Title: Schizosaccharomyces pombe tRNA-dihydrouridine(20a/20b) synthase [NAD(P)+] (dus4)

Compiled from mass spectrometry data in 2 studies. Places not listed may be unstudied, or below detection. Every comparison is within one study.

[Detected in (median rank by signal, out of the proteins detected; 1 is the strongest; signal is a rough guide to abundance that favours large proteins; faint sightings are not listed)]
* cultured cells: rank 2100 of 3600 (1 study)

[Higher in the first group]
* phosphate-free medium for 8 h vs before starvation, in Schizosaccharomyces pombe whole-cell lysates: 1.4×
* phosphate-free medium for 12 h vs before starvation, in Schizosaccharomyces pombe whole-cell lysates: 1.6×
* phosphate-free medium for 24 h vs before starvation, in Schizosaccharomyces pombe whole-cell lysates: 2.1×